Armadillo repeat-containing protein 10 (Armc10) in Rattus norvegicus [B1WBW4]

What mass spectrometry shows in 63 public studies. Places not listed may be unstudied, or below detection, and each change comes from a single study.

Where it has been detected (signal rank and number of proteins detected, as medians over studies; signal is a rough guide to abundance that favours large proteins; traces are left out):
bone marrow mesenchymal stromal cells — rank 390 of 7300 (1 study)
Sertoli cells — rank 670 of 4400 (1 study)
heart ventricle — rank 810 of 2100 (1 study)
atrial cardiomyocytes — rank 1300 of 4400 (1 study)
cortical neurons — rank 1100 of 3300 (2 studies, 910 to 1400)
cultured neuronal cells — rank 1600 of 6300 (1 study)
primitive heart tube — rank 1700 of 7100 (1 study)
heart primordium — rank 1800 of 7200 (1 study)
nucleus accumbens — rank 1600 of 5900 (2 studies, 1300 to 1900)
lateral septum — rank 1300 of 3800 (1 study)
cerebellar white matter — rank 1600 of 4900 (1 study)
hippocampus — rank 1700 of 5200 (6 studies, 1100 to 3600)
NR8383 cells — rank 1800 of 6000 (1 study)
INS-1E cells — rank 2500 of 10000 (1 study)
glomerulus — rank 2000 of 6200 (1 study)
cerebral cortex — rank 1600 of 3900 (1 study)
neurointermediate lobe of pituitary — rank 2300 of 7400 (2 studies, 1800 to 2800)
INS-1 832/13 cells — rank 1500 of 3200 (1 study)
frontal cortex — rank 2100 of 5800 (2 studies, 1900 to 2200)
cerebellum molecular layer — rank 2000 of 5100 (1 study)
medial prefrontal cortex — rank 1900 of 4500 (1 study)
brain — rank 1600 of 3300 (8 studies, middle half 1500 to 2100)
heart left ventricle — rank 1700 of 3300 (4 studies, 1100 to 2100)
left ventricle — rank 2100 of 5400 (1 study)
medial amygdala — rank 2000 of 4500 (1 study)
heart — rank 2000 of 4400 (6 studies, 1400 to 2700)
left atrium — rank 2300 of 5600 (1 study)
spleen — rank 1600 of 2600 (1 study)
kidney tubules — rank 2400 of 5900 (1 study)
spermatocytes — rank 2100 of 4300 (1 study)
right atrium — rank 2400 of 5700 (1 study)
PC12 cells — rank 1900 of 3600 (1 study)
testis — rank 1800 of 3000 (4 studies, 1600 to 3100)
prostate — rank 2000 of 3900 (1 study)
trigeminal ganglion — rank 2300 of 4800 (1 study)
spinal cord — rank 2500 of 5500 (4 studies, 1500 to 4400)
neocortex — rank 1900 of 3300 (1 study)
right ventricle — rank 2500 of 5300 (1 study)
cardiac fibroblasts — rank 1900 of 2800 (1 study)
kidney — rank 2300 of 4000 (6 studies, 1400 to 3200)
lung — rank 3200 of 7600 (2 studies, 3100 to 3300)
cardiomyocytes — rank 2000 of 3000 (3 studies, 900 to 2600)
thymus — rank 2300 of 3800 (1 study)
liver — rank 2600 of 4100 (5 studies, 1400 to 4500)

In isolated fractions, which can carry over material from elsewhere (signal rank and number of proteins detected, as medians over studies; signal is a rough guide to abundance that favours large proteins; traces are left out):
frontal cortex, synaptosomes — rank 1100 of 6700 (1 study)
INS-1E cells, membranes — rank 1400 of 9300 (1 study)
INS-1E cells, nucleus — rank 1500 of 9300 (1 study)

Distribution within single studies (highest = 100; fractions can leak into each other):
brain 100, kidney 53, heart 45, spleen 37, down to lung 27
fractions of INS-1E cells: nucleus 100, membranes 87, whole 40

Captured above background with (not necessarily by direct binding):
GST-14-3-3 epsilon pull-downs from cortical neuron lysate of embryonic rats; wild-type 14-3-3 pull-down vs K49E mutant 14-3-3 pull-down, both with vehicle: 7.5-fold (n=3)

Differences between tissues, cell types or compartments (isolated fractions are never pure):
Rattus norvegicus INS-1E cells; membrane fraction vs total lysate: 1.6-fold higher (n=3)
Rattus norvegicus INS-1E cells; nucleus vs total lysate: 2.3-fold higher (n=3)
Rattus norvegicus; kidney vs lung: 2.1-fold higher (n=8, technical repeats)
Rattus norvegicus; liver vs brain: 3.2-fold lower (n=8, technical repeats)

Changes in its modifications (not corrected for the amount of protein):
T48 phosphorylation (B1WBW4): rat cardiac cells in an in vitro model of myocardial hypertrophy and fibrosis; myocardial hypertrophy and fibrosis model vs control: 21-fold higher (n=3)